# Ribonuclease (Os02g0523500), Oryza sativa

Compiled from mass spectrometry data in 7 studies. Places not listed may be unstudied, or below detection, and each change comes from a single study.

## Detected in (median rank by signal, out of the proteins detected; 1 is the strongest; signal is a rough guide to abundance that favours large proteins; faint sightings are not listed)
seed	no. 96 of 6000 (1 study)
shoot	no. 140 of 4300 (1 study)
shoot (Oryza sativa with Rhizoctonia solani)	no. 160 of 4300 (1 study)
seedling	no. 300 of 4200 (1 study)
leaf	no. 440 of 7700 (4 studies, 130 to 2100)
cultured cells	no. 270 of 1900 (1 study)

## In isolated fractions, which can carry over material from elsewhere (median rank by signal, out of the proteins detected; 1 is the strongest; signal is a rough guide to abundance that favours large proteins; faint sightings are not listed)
shoot, extracellular vesicles	no. 360 of 3900 (1 study)
shoot, extracellular vesicles (Oryza sativa with Rhizoctonia solani)	no. 340 of 3300 (1 study)

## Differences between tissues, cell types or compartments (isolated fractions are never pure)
Oryza sativa | seed vs leaf | 2.6× higher (n=3)